Title: Candida albicans RPS12 Small ribosomal subunit protein eS12

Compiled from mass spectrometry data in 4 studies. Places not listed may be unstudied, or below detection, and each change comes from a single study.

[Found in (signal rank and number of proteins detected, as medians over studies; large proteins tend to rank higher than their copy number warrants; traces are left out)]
cultured cells  rank 110 of 3600 (3 studies, 60 to 120)
bone marrow-derived macrophages (Mus musculus with Candida albicans)  rank 300 of 9300 (1 study)

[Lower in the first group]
15 min copper stress vs before copper, wild type [Candida albicans cells]: 1.7-fold (n=3)